## SORD Sorbitol dehydrogenase, Bos taurus [Q58D31]

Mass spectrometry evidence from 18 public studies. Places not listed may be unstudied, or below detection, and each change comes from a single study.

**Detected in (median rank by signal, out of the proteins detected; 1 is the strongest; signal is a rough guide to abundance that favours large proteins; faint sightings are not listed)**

liver — no. 77 of 720 (1 study)
kidney — no. 240 of 5200 (1 study)
sperm — no. 310 of 1700 (3 studies, 260 to 360)
blood serum — no. 240 of 400 (1 study)
rumen wall — no. 380 of 560 (1 study)
cerebral cortex — no. 630 of 1200 (1 study)
submandibular gland — no. 1000 of 3100 (1 study)
MDBK cells (Bos taurus with Caprine alphaherpesvirus 1) — no. 1100 of 3100 (1 study)
MDBK cells — no. 1100 of 3100 (1 study)
rumen epithelium — no. 1200 of 3000 (1 study)
anterior pituitary — no. 1800 of 3800 (1 study)
arcuate nucleus — no. 2000 of 4300 (1 study)
myoblasts — no. 2100 of 4800 (1 study)
testis — no. 2900 of 4400 (1 study)

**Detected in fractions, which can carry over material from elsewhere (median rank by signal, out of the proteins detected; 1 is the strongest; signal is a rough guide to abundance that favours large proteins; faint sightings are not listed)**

seminal plasma, extracellular vesicles — no. 190 of 1800 (1 study)
fetal bovine serum, small extracellular vesicles — no. 210 of 800 (1 study)
liver, membranes — no. 250 of 1000 (1 study)
lens cortex, insoluble fraction — no. 320 of 1200 (1 study)
blood serum, filter-retained particles — no. 310 of 1100 (1 study)

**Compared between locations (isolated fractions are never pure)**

insoluble fraction of lens cortex fiber cells from bovine lenses; outer cortex region 1 vs outer cortex region 2: 1.7x lower (n=4)
insoluble fraction of lens cortex fiber cells from bovine lenses; outer cortex region 2 vs inner cortex: 2.4x lower (n=4)